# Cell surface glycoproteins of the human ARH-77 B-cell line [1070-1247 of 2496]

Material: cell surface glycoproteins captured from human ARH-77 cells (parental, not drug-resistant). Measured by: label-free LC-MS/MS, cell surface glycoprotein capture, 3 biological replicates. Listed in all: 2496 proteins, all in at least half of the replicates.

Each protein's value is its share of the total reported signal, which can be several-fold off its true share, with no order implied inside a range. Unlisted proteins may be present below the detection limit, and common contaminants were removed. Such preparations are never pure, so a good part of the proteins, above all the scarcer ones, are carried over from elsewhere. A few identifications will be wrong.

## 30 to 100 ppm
ATP-binding cassette sub-family F member 1 (ABCF1) [Q8NE71]: known location: cytoplasm and nucleus; 3-ketoacyl-CoA thiolase, mitochondrial (ACAA2) [P42765]: known location: mitochondrion; Apoptotic chromatin condensation inducer in the nucleus (ACIN1) [Q9UKV3]: known location: nucleus and nucleoplasm; Acyl-coenzyme A thioesterase 9, mitochondrial (ACOT9) [Q9Y305]: known location: mitochondrion; Low molecular weight phosphotyrosine protein phosphatase (ACP1) [P24666]: known location: cytoplasm; Disintegrin and metalloproteinase domain-containing protein 15 (ADAM15) [Q13444]: known location: endomembrane system and cell junction; A-kinase anchor protein 8 (AKAP8) [O43823]: known location: nucleus and nucleolus; A-kinase anchor protein 8-like (AKAP8L) [Q9ULX6]: known location: nucleus and pml body; Chitobiosyldiphosphodolichol beta-mannosyltransferase (ALG1) [Q9BT22]: known location: endoplasmic reticulum; Serine/threonine-protein phosphatase 6 regulatory ankyrin repeat subunit A (ANKRD28) [O15084]: known location: nucleus and nucleoplasm; Serine/threonine-protein phosphatase 6 regulatory ankyrin repeat subunit B (ANKRD44) [Q8N8A2]; AP-1 complex subunit mu-1 (AP1M1) [Q9BXS5]: known location: Golgi and cytoplasmic vesicle; AP-2 complex subunit beta (AP2B1) [P63010]: known location: cell membrane and membrane; Adipocyte plasma membrane-associated protein (APMAP) [Q9HDC9]: known location: membrane; Brefeldin A-inhibited guanine nucleotide-exchange protein 2 (ARFGEF2) [Q9Y6D5]: known location: cytoplasm and membrane; Rho GTPase-activating protein 17 (ARHGAP17) [Q68EM7]: known location: membrane and cytoplasm; Rho GTPase-activating protein 45 (ARHGAP45) [Q92619]: known location: cytoplasm and cell projection; Bifunctional purine biosynthesis protein ATIC (ATIC) [P31939]: known location: cytoplasm and cytosol; Atlastin-3 (ATL3) [Q6DD88]: known location: endoplasmic reticulum; Plasma membrane calcium-transporting ATPase 4 (ATP2B4) [P23634]: known location: cell membrane and cell projection; V-type proton ATPase catalytic subunit A (ATP6V1A) [P38606]: known location: cytoplasm and cytosol; V-type proton ATPase subunit H (ATP6V1H) [Q9UI12]: known location: cytoplasmic vesicle and clathrin-coated vesicle membrane; Aurora kinase B (AURKB) [Q96GD4]: known location: nucleus and chromosome; Bromodomain-containing protein 4 (BRD4) [O60885]: known location: nucleus and chromosome; Butyrophilin subfamily 3 member A1 (BTN3A1) [O00481]: known location: cell membrane; Butyrophilin subfamily 3 member A3 (BTN3A3) [O00478]: known location: cell membrane.
Mitotic checkpoint protein BUB3 (BUB3) [O43684]: known location: nucleus and chromosome; Calcium/calmodulin-dependent protein kinase type II subunit delta (CAMK2D) [Q13557]: known location: cell membrane and sarcolemma; MICOS complex subunit MIC19 (CHCHD3) [Q9NX63]: known location: mitochondrion and cytoplasm; Chromodomain-helicase-DNA-binding protein 1 (CHD1) [O14646]: known location: nucleus and cytoplasm; Cytoskeleton-associated protein 5 (CKAP5) [Q14008]: known location: cytoplasm and cytoskeleton; Ceroid-lipofuscinosis neuronal protein 6 (CLN6) [Q9NWW5]: known location: endoplasmic reticulum; Procollagen galactosyltransferase 1 (COLGALT1) [Q8NBJ5]: known location: endoplasmic reticulum; Carboxypeptidase D (CPD) [O75976]: known location: cell membrane; Citrate synthase, mitochondrial (CS) [O75390]: known location: mitochondrion; C-terminal-binding protein 1 (CTBP1) [Q13363]: known location: cytoplasm and nucleus; DDB1- and CUL4-associated factor 13 (DCAF13) [Q9NV06]: known location: nucleus and nucleolus; ATP-dependent RNA helicase DDX1 (DDX1) [Q92499]: known location: nucleus and cytoplasm; Probable ATP-dependent RNA helicase DDX6 (DDX6) [P26196]: known location: cytoplasm and p-body; Dehydrogenase/reductase SDR family member 2, mitochondrial (DHRS2) [Q13268]: known location: mitochondrion and nucleus; ATP-dependent RNA helicase DHX33 (DHX33) [Q9H6R0]: known location: nucleus and nucleolus; DnaJ homolog subfamily A member 3, mitochondrial (DNAJA3) [Q96EY1]: known location: mitochondrion and cytoplasm; DnaJ homolog subfamily B member 6 (DNAJB6) [O75190]: known location: cytoplasm and perinuclear region; RNA/RNP complex-1-interacting phosphatase (DUSP11) [O75319]: known location: nucleus; Eukaryotic translation elongation factor 1 epsilon-1 (EEF1E1) [O43324]: known location: cytoplasm and cytosol; Eukaryotic translation initiation factor 2 subunit 1 (EIF2S1) [P05198]: known location: cytoplasm and stress granule; Eukaryotic translation initiation factor 5B (EIF5B) [O60841]: known location: cytoplasm; Emerin (EMD) [P50402]: known location: nucleus; Extended synaptotagmin-2 (ESYT2) [A0FGR8]: known location: cell membrane and endoplasmic reticulum; Fanconi anemia group D2 protein (FANCD2) [Q9BXW9]: known location: nucleus; FAST kinase domain-containing protein 5, mitochondrial (FASTKD5) [Q7L8L6]: known location: mitochondrion; GTPase-activating protein and VPS9 domain-containing protein 1 (GAPVD1) [Q14C86]: known location: membrane and endosome.
H/ACA ribonucleoprotein complex subunit 1 (GAR1) [Q9NY12]: known location: nucleus and nucleolus; Glutaryl-CoA dehydrogenase, mitochondrial (GCDH) [Q92947]: known location: mitochondrion; Guanine nucleotide-binding protein G(i) subunit alpha-3 (GNAI3) [P08754]: known location: cytoplasm and cell membrane; Glutamate-rich WD repeat-containing protein 1 (GRWD1) [Q9BQ67]: known location: nucleus and nucleolus; Huntingtin-interacting protein 1-related protein (HIP1R) [O75146]: known location: cytoplasm and perinuclear region; Signal peptide peptidase (HM13) [Q8TCT9]: known location: endoplasmic reticulum and membrane; Heparan sulfate 2-O-sulfotransferase 1 (HS2ST1) [Q7LGA3]: known location: Golgi; Cation-independent mannose-6-phosphate receptor (IGF2R) [P11717]: known location: Golgi and endosome membrane; Inosine-5'-monophosphate dehydrogenase 2 (IMPDH2) [P12268]: known location: cytoplasm and nucleus; Importin-8 (IPO8) [O15397]: known location: cytoplasm and nucleus; Junctional adhesion molecule B (JAM2) [P57087]: known location: cell membrane and cell junction; Histone-lysine N-methyltransferase 2A (KMT2A) [Q03164]: known location: nucleus; Kinetochore-associated protein 1 (KNTC1) [P50748]: known location: cytoplasm and nucleus; Lysosome-associated membrane glycoprotein 1 (LAMP1) [P11279]: known location: lysosome and endosome membrane; Lamin-B2 (LMNB2) [Q03252]: known location: nucleus; Leucine-rich repeat-containing protein 59 (LRRC59) [Q96AG4]: known location: microsome membrane and endoplasmic reticulum; Putative RNA-binding protein Luc7-like 2 (LUC7L2) [Q9Y383]: known location: nucleus and nucleoplasm; Cell growth-regulating nucleolar protein (LYAR) [Q9NX58]: known location: nucleus and nucleolus; Tyrosine-protein kinase Lyn (LYN) [P07948]: known location: cell membrane and nucleus; m-AAA protease-interacting protein 1, mitochondrial (MAIP1) [Q8WWC4]: known location: mitochondrion; Mediator of RNA polymerase II transcription subunit 23 (MED23) [Q9ULK4]: known location: nucleus; Multiple myeloma tumor-associated protein 2 (MMTAG2) [Q9BU76]; Protein MON2 homolog (MON2) [Q7Z3U7]: known location: early endosome membrane; Methylthioribose-1-phosphate isomerase (MRI1) [Q9BV20]: known location: nucleus and cytoplasm; Large ribosomal subunit protein uL13m (MRPL13) [Q9BYD1]: known location: mitochondrion; Large ribosomal subunit protein mL38 (MRPL38) [Q96DV4]: known location: mitochondrion.
Moesin (MSN) [P26038]: known location: cell membrane and cytoplasm; Mitochondrial carrier homolog 2 (MTCH2) [Q9Y6C9]: known location: mitochondrion; Poly(A) RNA polymerase, mitochondrial (MTPAP) [Q9NVV4]: known location: cytoplasm and mitochondrion; Interferon-induced GTP-binding protein Mx2 (MX2) [P20592]: known location: cytoplasm and nucleus; Unconventional myosin-Id (MYO1D) [O94832]: known location: cytoplasm and perikaryon; N-alpha-acetyltransferase 15, NatA auxiliary subunit (NAA15) [Q9BXJ9]: known location: cytoplasm and nucleus; Nucleosome assembly protein 1-like 1 (NAP1L1) [P55209]: known location: nucleus and melanosome; NADH dehydrogenase [ubiquinone] 1 alpha subcomplex subunit 12 (NDUFA12) [Q9UI09]: known location: mitochondrion; Cytochrome c oxidase subunit NDUFA4 (NDUFA4) [O00483]: known location: mitochondrion; NADH dehydrogenase [ubiquinone] 1 alpha subcomplex subunit 5 (NDUFA5) [Q16718]: known location: mitochondrion; Serine/threonine-protein kinase Nek7 (NEK7) [Q8TDX7]: known location: nucleus and cytoplasm; NACHT, LRR and PYD domains-containing protein 2 (NLRP2) [Q9NX02]: known location: cytoplasm; Nucleoside diphosphate kinase A (NME1) [P15531]: known location: cytoplasm and nucleus; NAD(P) transhydrogenase, mitochondrial (NNT) [Q13423]: known location: mitochondrion; Nucleolar complex protein 4 homolog (NOC4L) [Q9BVI4]: known location: nucleus and nucleolus; Nucleolar protein 11 (NOL11) [Q9H8H0]: known location: nucleus and nucleolus; Cancer-related nucleoside-triphosphatase (NTPCR) [Q9BSD7]; Nuclear pore complex protein Nup85 (NUP85) [Q9BW27]: known location: nucleus and nuclear pore complex; Polyadenylate-binding protein 4 (PABPC4) [Q13310]: known location: cytoplasm; RNA polymerase II-associated factor 1 homolog (PAF1) [Q8N7H5]: known location: nucleus; Programmed cell death protein 1 (PDCD1) [Q15116]: known location: cell membrane; PDZ and LIM domain protein 1 (PDLIM1) [O00151]: known location: cytoplasm and cytoskeleton; Phosphoglycerate kinase 1 (PGK1) [P00558]: known location: cytoplasm and cytosol; Polymerase delta-interacting protein 3 (POLDIP3) [Q9BY77]: known location: nucleus and cytoplasm; DNA-directed RNA polymerases I and III subunit RPAC1 (POLR1C) [O15160]: known location: nucleus and nucleolus; Peptidyl-prolyl cis-trans isomerase G (PPIG) [Q13427]: known location: nucleus.
Serine/threonine-protein phosphatase 2A catalytic subunit alpha isoform (PPP2CA/PPP2CB) [P67775]: known location: cytoplasm and nucleus; Serine/threonine-protein phosphatase 2A 65 kDa regulatory subunit A alpha isoform (PPP2R1A) [P30153]: known location: cytoplasm and nucleus; Serine/threonine-protein phosphatase 6 catalytic subunit (PPP6C) [O00743]: known location: mitochondrion and cytoplasm; Peroxiredoxin-6 (PRDX6) [P30041]: known location: cytoplasm and lysosome; Proteasome subunit alpha type-7 (PSMA7/PSMA8) [O14818]: known location: cytoplasm and nucleus; 26S proteasome regulatory subunit 10B (PSMC6) [P62333]: known location: cytoplasm and nucleus; 26S proteasome non-ATPase regulatory subunit 11 (PSMD11) [O00231]: known location: nucleus and cytoplasm; Protein-tyrosine kinase 2-beta (PTK2B) [Q14289]: known location: cytoplasm and perinuclear region; Pumilio homolog 1 (PUM1) [Q14671]: known location: cytoplasm and p-body; Ras-related protein Rab-14 (RAB14) [P61106]: known location: recycling endosome and early endosome membrane; Ras-related protein Rab-21 (RAB21) [Q9UL25]: known location: endoplasmic reticulum and Golgi; Ras-related protein Rab-2A (RAB2A) [P61019]: known location: endoplasmic reticulum and melanosome; Ras-related protein Rab-35 (RAB35) [Q15286]: known location: cell membrane and membrane; Rab3 GTPase-activating protein catalytic subunit (RAB3GAP1) [Q15042]: known location: cytoplasm and endoplasmic reticulum; Ras-related protein Rab-8A (RAB8A) [P61006]: known location: cell membrane and Golgi; Rab-like protein 3 (RABL3) [Q5HYI8]; mRNA export factor RAE1 (RAE1) [P78406]: known location: cytoplasm and nucleus; RNA-binding motif protein, X chromosome (RBMX) [P38159]: known location: nucleus; Protein RCC2 (RCC2) [Q9P258]: known location: nucleus and nucleolus; Replication factor C subunit 4 (RFC4) [P35249]: known location: nucleus; Serine/threonine-protein kinase RIO2 (RIOK2) [Q9BVS4]: known location: cytoplasm; Roundabout homolog 2 (ROBO2) [Q9HCK4]: known location: membrane; Replication protein A 70 kDa DNA-binding subunit (RPA1) [P27694]: known location: nucleus and pml body; Large ribosomal subunit protein uL23 (RPL23A) [P62750]: known location: cytoplasm and nucleus; Putative ribosomal protein eL39-like 5 (RPL39P5/RPL39) [Q59GN2]; Small ribosomal subunit protein eS17 (RPS17) [P08708]: known location: cytoplasm and nucleus.
Ribosomal protein eS27-like (RPS27L) [Q71UM5]; Small ribosomal subunit protein uS14 (RPS29) [P62273]: known location: cytoplasm and cytosol; Regulatory-associated protein of mTOR (RPTOR) [Q8N122]: known location: lysosome and cytoplasm; Ribosome-binding protein 1 (RRBP1) [Q9P2E9]: known location: endoplasmic reticulum; Protein transport protein Sec23B (SEC23B) [Q15437]: known location: cytoplasmic vesicle and copii-coated vesicle membrane; Sentrin-specific protease 3 (SENP3) [Q9H4L4]: known location: nucleus and nucleolus; Septin-2 (SEPTIN2) [Q15019]: known location: cytoplasm and cytoskeleton; Paired amphipathic helix protein Sin3a (SIN3A) [Q96ST3]: known location: nucleus and nucleolus; Superkiller complex protein 2 (SKIC2) [Q15477]: known location: nucleus and cytoplasm; Solute carrier family 12 member 4 (SLC12A4) [Q9UP95]: known location: cell membrane; Mitochondrial carnitine/acylcarnitine carrier protein (SLC25A20) [O43772]: known location: mitochondrion; Solute carrier family 25 member 32 (SLC25A32) [Q9H2D1]: known location: mitochondrion; Solute carrier family 26 member 6 (SLC26A6) [Q9BXS9]: known location: cell membrane and apical cell membrane; Equilibrative nucleoside transporter 2 (SLC29A2) [Q14542]: known location: apical cell membrane and basolateral cell membrane; Large neutral amino acids transporter small subunit 3 (SLC43A1) [O75387]: known location: cell membrane and apical cell membrane; Solute carrier family 52, riboflavin transporter, member 2 (SLC52A2) [Q9HAB3]: known location: cell membrane; Solute carrier organic anion transporter family member 4A1 (SLCO4A1) [Q96BD0]: known location: cell membrane; SRA stem-loop-interacting RNA-binding protein, mitochondrial (SLIRP) [Q9GZT3]: known location: mitochondrion and nucleus; SWI/SNF-related matrix-associated actin-dependent regulator of chromatin subfamily A containing DEAD/H box 1 (SMARCAD1) [Q9H4L7]: known location: nucleus and chromosome; U2 small nuclear ribonucleoprotein A' (SNRPA1) [P09661]: known location: nucleus; Signal recognition particle 14 kDa protein (SRP14) [P37108]: known location: cytoplasm; Signal recognition particle subunit SRP72 (SRP72) [O76094]: known location: cytoplasm and endoplasmic reticulum; Serine/threonine-protein kinase 26 (STK26) [Q9P289]: known location: cytoplasm and Golgi; Serine/threonine-protein kinase 4 (STK4) [Q13043]: known location: cytoplasm and nucleus; Synaptophysin-like protein 1 (SYPL1) [Q16563]: known location: cytoplasmic vesicle membrane and melanosome; Transgelin-2 (TAGLN2) [P37802].
Dimethyladenosine transferase 2, mitochondrial (TFB2M) [Q9H5Q4]: known location: mitochondrion; Transmembrane emp24 domain-containing protein 7 (TMED7) [Q9Y3B3]: known location: endoplasmic reticulum and Golgi; Transmembrane emp24 domain-containing protein 9 (TMED9) [Q9BVK6]: known location: endoplasmic reticulum and Golgi; Transmembrane protein 126A (TMEM126A) [Q9H061]: known location: mitochondrion; Tumor necrosis factor receptor superfamily member 10B (TNFRSF10B) [O14763]: known location: membrane; TNF receptor-associated factor 1 (TRAF1) [Q13077]; TNF receptor-associated factor 3 (TRAF3) [Q13114]: known location: cytoplasm and endosome; E3 ubiquitin/ISG15 ligase TRIM25 (TRIM25) [Q14258]: known location: cytoplasm and stress granule; E3 ubiquitin-protein ligase TRIP12 (TRIP12) [Q14669]: known location: nucleus and nucleoplasm; Transformation/transcription domain-associated protein (TRRAP) [Q9Y4A5]: known location: nucleus; Transcription termination factor 2 (TTF2) [Q9UNY4]: known location: cytoplasm and nucleus; Gamma-tubulin complex component 2 (TUBGCP2) [Q9BSJ2]: known location: cytoplasm and cytoskeleton; Ubiquitin-like modifier-activating enzyme 1 (UBA1) [P22314]: known location: cytoplasm and mitochondrion; Ubiquitin-associated protein 2-like (UBAP2L) [Q14157]: known location: nucleus and chromosome; Uridine-cytidine kinase 2 (UCK2) [Q9BZX2]; U3 small nucleolar RNA-associated protein 15 homolog (UTP15) [Q8TED0]: known location: nucleus and nucleolus; Vacuolar protein sorting-associated protein 4B (VPS4B) [O75351]: known location: late endosome membrane; WASH complex subunit 4 (WASHC4) [Q2M389]: known location: early endosome; WD repeat- and FYVE domain-containing protein 4 (WDFY4) [Q6ZS81]: known location: early endosome and endoplasmic reticulum; pre-mRNA 3' end processing protein WDR33 (WDR33) [Q9C0J8]: known location: nucleus; WD repeat-containing protein 43 (WDR43) [Q15061]: known location: nucleus and nucleolus; Palmitoyltransferase ZDHHC5 (ZDHHC5) [Q9C0B5]: known location: cell membrane and synapse.